Plasmodium falciparum PF3D7_0811500 (Histone-arginine methyltransferase CARM1, putative) [A0A5K1K956]

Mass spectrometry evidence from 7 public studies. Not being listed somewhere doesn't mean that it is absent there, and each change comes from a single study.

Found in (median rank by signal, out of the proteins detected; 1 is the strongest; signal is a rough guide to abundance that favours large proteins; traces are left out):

• asexual blood stage (Plasmodium falciparum with Homo sapiens) [rank 1700 of 5900 (1 study)]
• cultured cells [rank 1500 of 3800 (2 studies, 1500 to 1600)]
• gametocytes [rank 1900 of 3300 (2 studies, 1400 to 2500)]

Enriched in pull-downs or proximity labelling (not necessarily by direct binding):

• streptavidin pull-downs from Plasmodium falciparum PfPhIL1-BirA-GFP blood-stage parasites vs streptavidin pull-downs from Plasmodium falciparum 3D7 blood-stage parasites; PhIL1-BirA-GFP with biotin vs wild-type 3D7 with biotin: 3x (n=2)
• streptavidin pull-downs from Plasmodium falciparum 3D7-iGP stage III gametocytes grown in human erythrocytes; SPM3-BirA*-GFP pull-down vs parental control pull-down: 2.3x (n=3)
• streptavidin pull-downs from schizont-stage Plasmodium falciparum NF54 parasites cultured in human erythrocytes; PfSAMS-GFP-BirA pull-down vs wild-type NF54 control pull-down: quantified only in PfSAMS BioID (n=3)